== 5-methyltetrahydropteroyltriglutamate--homocysteine S-methyltransferase (LOC541942), Zea mays ==

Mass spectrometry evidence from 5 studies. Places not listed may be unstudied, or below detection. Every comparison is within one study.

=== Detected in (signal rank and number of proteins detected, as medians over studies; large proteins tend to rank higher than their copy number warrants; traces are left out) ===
- root  rank 13 of 1000 (2 studies, 9 to 17)
- root (Zea mays with Herbaspirillum seropedicae)  rank 18 of 1000 (1 study)
- callus  rank 74 of 1400 (1 study)
- embryo  rank 110 of 1700 (1 study)
- leaf  rank 150 of 1400 (2 studies, 10 to 290)
- leaf (Zea mays with Bipolaris maydis)  rank 410 of 680 (1 study)